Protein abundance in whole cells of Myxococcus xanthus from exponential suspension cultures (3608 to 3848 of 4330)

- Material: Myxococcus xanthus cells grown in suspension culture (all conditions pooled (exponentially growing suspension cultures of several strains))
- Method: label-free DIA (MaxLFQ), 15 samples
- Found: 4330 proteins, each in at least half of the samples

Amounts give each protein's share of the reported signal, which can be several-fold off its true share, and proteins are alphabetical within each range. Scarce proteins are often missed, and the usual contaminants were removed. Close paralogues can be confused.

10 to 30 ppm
Response regulator/sensor histidine kinase AsgD (asgD) [Q1CWW4]; Chemotaxis protein methyltransferase CheR (cheR) [Q1D8X4]; Cell-division initiation protein DivIVA (divIVA) [Q1D7Q8]; Transcription elongation factor GreB (greB) [Q1D7I6]; Histidinol dehydrogenase (hisD) [Q1D4L9]; Imidazole glycerol phosphate synthase subunit HisH (hisH) [Q1D4M1]; Saccharopine dehydrogenase (lys1) [Q1DE30]; mCHERRY; Appr-1-p processing enzyme family domain protein (MXAN_0076) [Q1DG64].
Efflux transporter, HAE1 family, inner membrane component (MXAN_0092) [Q1DG48]; HTH iclR-type domain-containing protein (MXAN_0101) [Q1DG39]; Serine aminopeptidase S33 domain-containing protein (MXAN_0139) [Q1DG01]; RNA polymerase sigma-70 factor, group 3 (MXAN_0233) [Q1DFQ8]; TIGR02265 family protein (MXAN_0257) [Q1DFN5]; Uncharacterized protein (MXAN_0263) [Q1DFM9]; Oxidoreductase, short chain dehydrogenase/reductase family (MXAN_0374) [Q1DFC5]; Ubiquinone biosynthesis protein (MXAN_0508) [Q1DEZ6]; JmjC domain-containing protein (MXAN_0546) [Q1DEV8].
Hydrolase (MXAN_0566) [Q1DET8]; DUF2293 domain-containing protein (MXAN_0664) [Q1DEJ1]; Cytochrome P450 family protein (MXAN_0683) [Q1DEH2]; Tryptophan 2,3-dioxygenase (MXAN_0731) [Q1DEC6]; Phospholipase D-like domain-containing protein (MXAN_0788) [Q1DE72]; Uncharacterized protein (MXAN_0816) [Q1DE44]; DUF2490 domain-containing protein (MXAN_0860) [Q1DE02]; Histidine kinase (MXAN_0928) [Q1DDT4]; Lipoprotein (MXAN_0966) [Q1DDP6].
ABC transporter, ATP-binding protein (MXAN_0995) [Q1DDL7]; Glycosyl transferase, group 1 family protein (MXAN_1026) [Q1DDI6]; DUSAM domain-containing protein (MXAN_1118) [Q1DD95]; Transcriptional regulator, AraC family (MXAN_1137) [Q1DD76]; Putative lipoprotein (MXAN_1278) [Q1DCT8]; Non-ribosomal peptide synthetase (MXAN_1291) [Q1DCS5]; Uncharacterized protein (MXAN_1331) [Q1DCN5]; Uncharacterized protein (MXAN_1339) [Q1DCM7]; Putative membrane protein (MXAN_1376) [Q1DCJ0].
Response regulator (MXAN_1378) [Q1DCI8]; Acetyltransferase, GNAT family (MXAN_1390) [Q1DCH6]; Putative membrane protein (MXAN_1396) [Q1DCH0]; Putative lipoprotein (MXAN_1468) [Q1DC98]; Uncharacterized protein (MXAN_1474) [Q1DC92]; Oxidoreductase, GMC family (MXAN_1504) [Q1DC67]; SNF2/helicase domain protein (MXAN_1541) [Q1DC30]; Putative membrane protein (MXAN_1583) [Q1DBY8]; Putative para-aminobenzoate synthase, component I (MXAN_1590) [Q1DBY1].
mRNA interferase (MXAN_1659) [Q1DBR2]; Phospholipid/glycerol acyltransferase domain-containing protein (MXAN_1675) [Q1DBP6]; Iminophenyl-pyruvate dimer synthase domain-containing protein (MXAN_1697) [Q1DBM5]; Putative aminoglycoside-3'-adenylyltransferase (MXAN_1698) [Q1DBM4]; Uncharacterized protein (MXAN_1739) [Q1DBI4]; Putative lipoprotein (MXAN_1777) [Q1DBE6]; Uncharacterized protein (MXAN_1893) [Q1DB35]; Cyclic nucleotide-binding domain protein (MXAN_1918) [Q1DB11]; Uncharacterized protein (MXAN_1949) [Q1DAY6].
Oxidoreductase, short-chain dehydrogenase/reductase family (MXAN_1977) [Q1DAW1]; PD-(D/E)XK endonuclease-like domain-containing protein (MXAN_1978) [Q1DAW0]; Tetratricopeptide repeat protein (MXAN_1987) [Q1DAV1]; Uncharacterized protein (MXAN_1999) [Q1DAT9]; DTW domain protein (MXAN_2028) [Q1DAR6]; FecR protein domain-containing protein (MXAN_2063) [Q1DAN1]; DUF2169 domain-containing protein (MXAN_2096) [Q1DAJ9]; Alpha/beta hydrolase domain protein (MXAN_2201) [Q1DAA0]; Glycine betaine/L-proline ABC transporter,periplasmic substrate-binding protein (MXAN_2251) [Q1DA51].
Putative membrane protein (MXAN_2275) [Q1DA27]; Putative lipoprotein (MXAN_2302) [Q1DA01]; Amidohydrolase domain protein (MXAN_2375) [Q1D9S8]; Periplasmic heavy metal sensor (MXAN_2392) [Q1D9R1]; YcaO-like fatty acid binding domain protein (MXAN_2397) [Q1D9Q6]; Putative membrane protein (MXAN_2472) [Q1D9I1]; Uncharacterized protein (MXAN_2495) [Q1D9F9]; ParB-like N-terminal domain-containing protein (MXAN_2517) [Q1D9D7]; Tetratricopeptide repeat protein (MXAN_2523) [Q1D9D1].
DUF192 domain-containing protein (MXAN_2529) [Q1D9C5]; Putative membrane protein (MXAN_2599) [Q1D955]; Cytochrome C assembly family protein (MXAN_2654) [Q1D900]; Ferredoxin-related protein (MXAN_2724) [Q1D8T2]; Acetyltransferase, GNAT family (MXAN_2839) [Q1D8H3]; Transcriptional regulator, TetR family (MXAN_2871) [Q1D8E1]; HAD-superfamily hydrolase, subfamily IA, variant 1 (MXAN_2886) [Q1D8C6]; Putative ADP-ribosylglycohydrolase (MXAN_3034) [Q1D7Y0]; Phasin family protein (MXAN_3079) [Q1D7U1].
Serine/threonine protein kinase (MXAN_3099) [Q1D7S1]; Uncharacterized protein (MXAN_3123) [Q1D7P7]; Winged helix DNA-binding domain-containing protein (MXAN_3125) [Q1D7P5]; Putative lipoprotein (MXAN_3140) [Q1D7N0]; Outer membrane protein beta-barrel domain-containing protein (MXAN_3146) [Q1D7M4]; HAD-superfamily hydrolase, subfamily IIB (MXAN_3281) [Q1D793]; HNH endonuclease domain protein (MXAN_3347) [Q1D728]; Aspartate ammonia-lyase (MXAN_3400) [Q1D6X6]; DNA helicase (MXAN_3472) [Q1D6Q4].
Isochorismate synthase (MXAN_3527) [Q1D6K2]; DNA-cytosine methyltransferase (MXAN_3598) [Q1D6D7]; ATPase (MXAN_3601) [Q1D6D4]; Putative cation efflux system protein czcB (MXAN_3672) [Q1D664]; Putative ABC transporter, permease protein (MXAN_3717) [Q1D620]; Sodium/bile acid symporter family protein (MXAN_3829) [Q1D5R2]; Cyclic nucleotide-binding domain protein (MXAN_3837) [Q1D5Q4]; Major facilitator family transporter (MXAN_3880) [Q1D5L3]; Tetratricopeptide repeat protein (MXAN_4015) [Q1D578].
Putative lipoprotein (MXAN_4107) [Q1D4Y8]; Calcineurin-like phosphoesterase domain-containing protein (MXAN_4186) [Q1D4R2]; OmpA domain protein (MXAN_4254) [Q1D4J4]; Uncharacterized protein (MXAN_4274) [Q1D4H4]; Uncharacterized protein (MXAN_4306) [Q1D4E2]; Putative lipoprotein (MXAN_4307) [Q1D4E1]; Lantibiotic dehydratase N-terminal domain-containing protein (MXAN_4556) [Q1D3P9]; Hemolysin A (MXAN_4642) [Q1D3G5]; Response regulator (MXAN_4675) [Q1D3D2].
Uncharacterized protein (MXAN_4697) [Q1D3B0]; Putative lipoprotein (MXAN_4776) [Q1D335]; Drug resistance transporter, EmrB/QacA family (MXAN_4836) [Q1D2X6]; ATP-dependent DNA helicase, RecQ family (MXAN_4839) [Q1D2X3]; RNA polymerase sigma factor (MXAN_4949) [Q1D2L8]; Uncharacterized protein (MXAN_4950) [Q1D2L7]; Putative lipoprotein (MXAN_4952) [Q1D2L5]; Sigma-54 dependent DNA-binding response regulator (MXAN_4977) [Q1D2J0]; Peroxiredoxin (MXAN_5022) [Q1D2E6].
NmrA family protein (MXAN_5100) [Q1D269]; Uncharacterized protein (MXAN_5114) [Q1D255]; Serine/threonine protein kinase (MXAN_5176) [Q1D1Z4]; Putative acetylpolyamine aminohydrolase (MXAN_5253) [Q1D1R8]; Uncharacterized protein (MXAN_5256) [Q1D1R5]; Peptidase, S9C (Acylaminoacyl-peptidase) subfamily (MXAN_5299) [Q1D1M3]; YdjC-like protein (MXAN_5368) [Q1D1F5]; Amidohydrolase (MXAN_5420) [Q1D1A6]; RCC1 repeat domain protein (MXAN_5448) [Q1D182].
Uncharacterized protein (MXAN_5511) [Q1D119]; Class I glutamine amidotransferase family protein (MXAN_5631) [Q1D0Q3]; SsuA/THI5-like domain-containing protein (MXAN_5702) [Q1D0I3]; Exonuclease (MXAN_5795) [Q1D091]; DUF4440 domain-containing protein (MXAN_5900) [Q1CZY6]; Acetyltransferase, GNAT family (MXAN_5917) [Q1CZW9]; N-acetyltransferase domain-containing protein (MXAN_5958) [Q1CZS8]; tRNAHis guanylyltransferase family protein (MXAN_5968) [Q1CZS0]; Peptidase, M1 (Aminopeptidase N) family (MXAN_5982) [Q1CZQ6].
Preprotein convertase P-domain/extracellular ribounuclease domain protein (MXAN_6041) [Q1CZJ7]; Response regulator (MXAN_6099) [Q1CZD9]; Ser/Thr protein phosphatase family protein (MXAN_6105) [Q1CZD3]; Putative membrane protein (MXAN_6113) [Q1CZC5]; Uncharacterized protein (MXAN_6179) [Q1CZ63]; Cytochrome B (MXAN_6226) [Q1CZ16]; Uncharacterized protein (MXAN_6240) [Q1CZ04]; Putative serine/threonine protein kinase (MXAN_6312) [Q1CYT6]; Putative lipoprotein (MXAN_6313) [Q1CYT5].
Outer membrane protein, OMP85 family (MXAN_6464) [Q1CYD6]; Transcriptional regulator, LysR family (MXAN_6468) [Q1CYD3]; Conserved domain protein (MXAN_6494) [Q1CYA6]; TonB-dependent receptor (MXAN_6547) [Q1CY54]; Knr4/Smi1-like domain-containing protein (MXAN_6559) [Q1CY42]; Putative FAD-dependent dehydrogenase (MXAN_6630) [Q1CXX5]; Putative membrane protein (MXAN_6687) [Q1CXR9]; Histidine kinase (MXAN_6702) [Q1CXQ4]; Putative lipoprotein (MXAN_6709) [Q1CXP7].
DUF5723 domain-containing protein (MXAN_6774) [Q1CXI2]; Transcriptional regulator, LysR family (MXAN_6792) [Q1CXG4]; Abhydrolase domain-containing 18 (MXAN_6854) [Q1CXA2]; Methyltransferase domain-containing protein (MXAN_6881) [Q1CX77]; Putative lipoprotein (MXAN_6899) [Q1CX60]; Uncharacterized protein (MXAN_6902) [Q1CX57]; Lipoprotein (MXAN_6974) [Q1CWY4]; Putative lipoprotein (MXAN_7046) [Q1CWR4]; DUF2203 domain-containing protein (MXAN_7051) [Q1CWQ9].
DUF2169 domain-containing protein (MXAN_7132) [Q1CWH8]; Uncharacterized protein (MXAN_7133) [Q1CWH7]; Competence/damage-inducible protein CinA domain protein (MXAN_7138) [Q1CWH2]; TonB C-terminal domain-containing protein (MXAN_7170) [Q1CWE0]; Putative sugar ABC transporter, ATP-binding protein (MXAN_7225) [Q1CW85]; Metallo-beta-lactamase family protein (MXAN_7313) [Q1CVZ7]; Tetratricopeptide repeat protein (MXAN_7337) [Q1CVX3]; Uncharacterized protein (MXAN_7367) [Q1CVU9]; OmpA family protein (MXAN_7397) [Q1CVR9].
Glycosyl transferase, group 2 family protein (MXAN_7422) [Q1CVP5]; Immunity MXAN-0049 protein domain-containing protein (MXAN_7452) [Q1CVL6]; Histidine-specific methyltransferase SAM-dependent domain-containing protein (MXAN_7473) [Q1CVJ7]; Penicillin-resistant DD-carboxypeptidase (pdcA) [Q1DEU4]; DNA-binding response regulator PhoP2 (phoP2) [Q1D8M8]; Histidine kinase (pilS2) [Q306N8]; Serine/threonine protein kinase Pkn5 (pkn5) [Q1D9A5]; Pyruvate carboxylase (pyc) [Q1D5L2]; Ribonuclease H (rnhA) [Q1DA37].
Sigma-54 dependent transcriptional regulator RtcR (rtcR) [Q1D2I4]; Polyamine aminopropyltransferase (speE) [Q1D149].

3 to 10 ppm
DNA polymerase IV (dinB) [Q1D9A8]; 1-(5-phosphoribosyl)-5-[(5-phosphoribosylamino)methylideneamino] imidazole-4-carboxamide isomerase (hisA) [Q1D4M2]; Hemin import ATP-binding protein HmuV (hmuV) [Q1DCP5]; A/G-specific adenine glycosylase (mutY) [Q1DAW2]; FAD/NAD(P)-binding domain-containing protein (MXAN_0181) [Q1DFV9]; DNA alkylation repair protein (MXAN_0244) [Q1DFP8]; Putative membrane protein (MXAN_0254) [Q1DFN8]; Peptidase M48 domain-containing protein (MXAN_0307) [Q1DFI6]; Cytochrome c domain-containing protein (MXAN_0363) [Q1DFD6]; Uncharacterized protein (MXAN_0419) [Q1DF83]; Cytochrome oxidase assembly protein (MXAN_0602) [Q1DEQ3]; Putative permease (MXAN_0696) [Q1DEF9]; Transcriptional regulator, LysR family (MXAN_0784) [Q1DE75]; STAS/SEC14 domain-containing protein (MXAN_1006) [Q1DDK6]; O-antigen polymerase family protein (MXAN_1052) [Q1DDG0]; Uncharacterized protein (MXAN_1543) [Q1DC28]; SbsA Ig-like domain-containing protein (MXAN_1693) [Q1DBM8]; Transcriptional regulator, LysR family (MXAN_1726) [Q1DBJ6]; PBS lyase HEAT-like repeat protein (MXAN_1811) [Q1DBB6]; Methyltransferase, RsmB/NOP family (MXAN_1909) [Q1DB20]; Uncharacterized protein (MXAN_2098) [Q1DAJ7]; Helicase, DEAD/DEAH family (MXAN_2148) [Q1DAF2].
Conserved domain protein (MXAN_2187) [Q1DAB3]; Serine/threonine protein kinase (MXAN_2255) [Q1DA47]; Uncharacterized protein (MXAN_2412) [Q1D9P1]; DUF58 domain-containing protein (MXAN_2474) [Q1D9H9]; Putative membrane protein (MXAN_2477) [Q1D9H6]; Putative general secretion pathway protein J (MXAN_2506) [Q1D9E8]; Peptidase, M50A (S2P protease) subfamily (MXAN_2567) [Q1D987]; Adenylate/guanylate cyclase domain protein (MXAN_2723) [Q1D8T3]; Serine/threonine kinase family protein (MXAN_3092) [Q1D7S8]; Deacetylase (MXAN_3187) [Q1D7I5]; Uncharacterized protein (MXAN_3243) [Q1D7D1]; Outer membrane protein beta-barrel domain-containing protein (MXAN_3378) [Q1D6Z8]; Amidase (MXAN_3566) [Q1D6G7]; Uncharacterized protein (MXAN_3633) [Q1D6A3]; Uncharacterized protein (MXAN_4397) [Q1D453]; TraA (MXAN_4924) [Q1D2P3]; Putative 2Fe-2S cluster assembly ferredoxin (MXAN_5006) [Q1D2G1]; Uncharacterized protein (MXAN_5288) [Q1D1N3]; Glycosyl hydrolase, family 13 (MXAN_5376) [Q1D1E7]; Acyltransferase domain protein (MXAN_5761) [Q1D0C5]; Putative lipoprotein (MXAN_6172) [Q1CZ70]; Uncharacterized protein (MXAN_6189) [Q1CZ53].
PhnB-like domain-containing protein (MXAN_6243) [Q1CZ01]; Uncharacterized protein (MXAN_6250) [Q1CYZ4]; RNA-directed DNA polymerase domain protein (MXAN_6261) [Q1CYY3]; N-acetyltransferase domain-containing protein (MXAN_6309) [Q1CYT9]; Sensor histidine kinase/response regulator (MXAN_6315) [Q1CYT3]; DUF218 domain-containing protein (MXAN_6648) [Q1CXV8]; ADP-ribosylglycohydrolase family protein (MXAN_6916) [Q1CX43]; ABC transporter substrate-binding protein (MXAN_6985) [Q1CWX4]; Histidine kinase (MXAN_7003) [Q1CWV7]; Immunity MXAN-0049 protein domain-containing protein (MXAN_7131) [Q1CWH9]; Putative lipoprotein (MXAN_7184) [Q1CWC6]; DUF2378 family protein (MXAN_7253) [Q1CW57]; Tetratricopeptide repeat protein (MXAN_7338) [Q1CVX2]; DNA replication and repair protein RecF (recF) [Q1DFP6]; Maltooligosyltrehalose synthase (treY) [Q1DC38].